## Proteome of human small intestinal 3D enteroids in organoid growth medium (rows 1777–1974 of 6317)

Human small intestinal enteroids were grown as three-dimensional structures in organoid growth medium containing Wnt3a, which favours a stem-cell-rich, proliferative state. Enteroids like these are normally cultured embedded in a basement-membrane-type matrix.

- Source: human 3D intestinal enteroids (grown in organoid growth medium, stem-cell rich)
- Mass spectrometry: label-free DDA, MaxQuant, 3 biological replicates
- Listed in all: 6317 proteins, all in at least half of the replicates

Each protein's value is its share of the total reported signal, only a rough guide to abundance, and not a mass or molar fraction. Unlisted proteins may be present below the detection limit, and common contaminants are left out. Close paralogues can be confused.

| Rank | Symbol | Share (ppm) |
| --- | --- | --- |
| 1777 | GALK1 | 61 |
| 1778 | EXOC4 | 61 |
| 1779 | JPT1 | 61 |
| 1780 | ATXN2L | 61 |
| 1781 | PPID | 61 |
| 1782 | ACSL4 | 61 |
| 1783 | SMC4 | 61 |
| 1784 | AGL | 60 |
| 1785 | SF3A2 | 60 |
| 1786 | MAT2B | 60 |
| 1787 | PFDN6 | 60 |
| 1788 | BROX | 60 |
| 1789 | ASCC3 | 60 |
| 1790 | OSTC | 60 |
| 1791 | ANKFY1 | 60 |
| 1792 | ECHDC1 | 60 |
| 1793 | ENSA | 60 |
| 1794 | NDUFS7 | 60 |
| 1795 | CHMP5 | 60 |
| 1796 | SEC24A | 60 |
| 1797 | UBAP2L | 60 |
| 1798 | ABCC1 | 60 |
| 1799 | NXN | 60 |
| 1800 | EIF2A | 60 |
| 1801 | NDUFV2 | 59 |
| 1802 | ZMPSTE24 | 59 |
| 1803 | PRKAA1 | 59 |
| 1804 | CANT1 | 59 |
| 1805 | NME1 | 59 |
| 1806 | ATP8B1 | 59 |
| 1807 | NUP107 | 59 |
| 1808 | REEP6 | 59 |
| 1809 | ATP2B1 | 59 |
| 1810 | CLPB | 59 |
| 1811 | SORL1 | 59 |
| 1812 | DYNLRB1 | 59 |
| 1813 | GBA1 | 59 |
| 1814 | VTA1 | 59 |
| 1815 | MT-CO1 | 59 |
| 1816 | CRAT | 59 |
| 1817 | ACSF2 | 59 |
| 1818 | COPS3 | 59 |
| 1819 | EXOSC10 | 59 |
| 1820 | RAB1A | 59 |
| 1821 | MAL2 | 59 |
| 1822 | PIK3AP1 | 59 |
| 1823 | COPS6 | 58 |
| 1824 | PXN | 58 |
| 1825 | HMGCS1 | 58 |
| 1826 | GPHN | 58 |
| 1827 | TBL2 | 58 |
| 1828 | GAA | 58 |
| 1829 | EPHA2 | 58 |
| 1830 | PFDN5 | 58 |
| 1831 | DYNC1LI1 | 58 |
| 1832 | MSH6 | 58 |
| 1833 | LMF1 | 58 |
| 1834 | RABGGTA | 58 |
| 1835 | ESRP1 | 58 |
| 1836 | APPL1 | 58 |
| 1837 | MPRIP | 58 |
| 1838 | BLVRA | 57 |
| 1839 | WDFY1 | 57 |
| 1840 | CASP3 | 57 |
| 1841 | ADRM1 | 57 |
| 1842 | PPT1 | 57 |
| 1843 | SQLE | 57 |
| 1844 | L2HGDH | 57 |
| 1845 | SMCHD1 | 57 |
| 1846 | FGD4 | 57 |
| 1847 | NUP214 | 57 |
| 1848 | TBL3 | 57 |
| 1849 | MRPS9 | 57 |
| 1850 | MACROD1 | 57 |
| 1851 | LAMTOR3 | 57 |
| 1852 | PSMD10 | 57 |
| 1853 | ZNF207 | 57 |
| 1854 | MARK2 | 57 |
| 1855 | TRPM4 | 57 |
| 1856 | ENDOD1 | 57 |
| 1857 | DPY30 | 57 |
| 1858 | SYNE1 | 57 |
| 1859 | NCEH1 | 56 |
| 1860 | ETFDH | 56 |
| 1861 | SRC | 56 |
| 1862 | TBL1XR1 | 56 |
| 1863 | SNX6 | 56 |
| 1864 | CHTOP | 56 |
| 1865 | DNAJC13 | 56 |
| 1866 | THOP1 | 56 |
| 1867 | RELCH | 56 |
| 1868 | PRPS1 | 56 |
| 1869 | SH3BP1 | 56 |
| 1870 | MRPL11 | 56 |
| 1871 | PLCG2 | 56 |
| 1872 | EPS15L1 | 56 |
| 1873 | ERGIC3 | 56 |
| 1874 | NAA50 | 56 |
| 1875 | EIF2B5 | 56 |
| 1876 | HGD | 55 |
| 1877 | TCOF1 | 55 |
| 1878 | NUP188 | 55 |
| 1879 | MRPL4 | 55 |
| 1880 | SEL1L | 55 |
| 1881 | PTPA | 55 |
| 1882 | SNAP23 | 55 |
| 1883 | MIX23 | 55 |
| 1884 | PITPNA | 55 |
| 1885 | HAGH | 55 |
| 1886 | PKP4 | 55 |
| 1887 | COPS5 | 55 |
| 1888 | CPD | 55 |
| 1889 | FAM114A1 | 55 |
| 1890 | NDUFA12 | 55 |
| 1891 | TAP2 | 55 |
| 1892 | TOR1AIP2 | 55 |
| 1893 | MT-ATP6 | 55 |
| 1894 | RHOG | 55 |
| 1895 | ABHD16A | 55 |
| 1896 | GAPVD1 | 55 |
| 1897 | PTRH2 | 54 |
| 1898 | ADAM9 | 54 |
| 1899 | CSTF2 | 54 |
| 1900 | STAT3 | 54 |
| 1901 | ATP6V1E1 | 54 |
| 1902 | ALDH1A3 | 54 |
| 1903 | CPSF7 | 54 |
| 1904 | DDT/DDTL | 54 |
| 1905 | RAB8A | 54 |
| 1906 | DIS3 | 54 |
| 1907 | NHSL3 | 54 |
| 1908 | ASAP2 | 54 |
| 1909 | BTF3L4 | 54 |
| 1910 | OGA | 54 |
| 1911 | ARFGEF2 | 54 |
| 1912 | S100A13 | 54 |
| 1913 | NAPG | 54 |
| 1914 | RTKN | 54 |
| 1915 | CSTF1 | 54 |
| 1916 | LSM2 | 53 |
| 1917 | MOB1A/MOB1B | 53 |
| 1918 | PPP3CA | 53 |
| 1919 | MTOR | 53 |
| 1920 | PDCD5 | 53 |
| 1921 | COX6B1 | 53 |
| 1922 | MRPL44 | 53 |
| 1923 | AHNAK2 | 53 |
| 1924 | PITPNB | 53 |
| 1925 | ATP1B3 | 53 |
| 1926 | SH3KBP1 | 53 |
| 1927 | POLD1 | 53 |
| 1928 | NUP153 | 53 |
| 1929 | FLOT2 | 53 |
| 1930 | ERG28 | 53 |
| 1931 | MSI2 | 53 |
| 1932 | CHORDC1 | 53 |
| 1933 | LNPEP | 53 |
| 1934 | INPP4B | 53 |
| 1935 | DBN1 | 53 |
| 1936 | MRE11 | 53 |
| 1937 | DPP7 | 53 |
| 1938 | SLC25A22 | 53 |
| 1939 | MRI1 | 53 |
| 1940 | SVIL | 53 |
| 1941 | FADS2 | 53 |
| 1942 | LSM8 | 52 |
| 1943 | NDUFB8 | 52 |
| 1944 | CSTF3 | 52 |
| 1945 | USP39 | 52 |
| 1946 | ATP5MK | 52 |
| 1947 | MRPL38 | 52 |
| 1948 | TOLLIP | 52 |
| 1949 | NDUFAB1 | 52 |
| 1950 | SAP18 | 52 |
| 1951 | PAIP1 | 52 |
| 1952 | MST1R | 52 |
| 1953 | MRPL39 | 52 |
| 1954 | ERAP1 | 52 |
| 1955 | TNPO2 | 52 |
| 1956 | QNG1 | 52 |
| 1957 | SNW1 | 52 |
| 1958 | FTSJ3 | 52 |
| 1959 | UGT1A1 | 52 |
| 1960 | RNPS1 | 52 |
| 1961 | CUL2 | 52 |
| 1962 | CPSF1 | 52 |
| 1963 | SYNJ2BP-COX16 | 52 |
| 1964 | PLRG1 | 52 |
| 1965 | ARHGEF1 | 52 |
| 1966 | ATL2 | 52 |
| 1967 | PRKACA | 52 |
| 1968 | MOV10 | 52 |
| 1969 | GNA13 | 51 |
| 1970 | SMC2 | 51 |
| 1971 | CASP6 | 51 |
| 1972 | IRF6 | 51 |
| 1973 | DHRS7B | 51 |
| 1974 | AIP | 51 |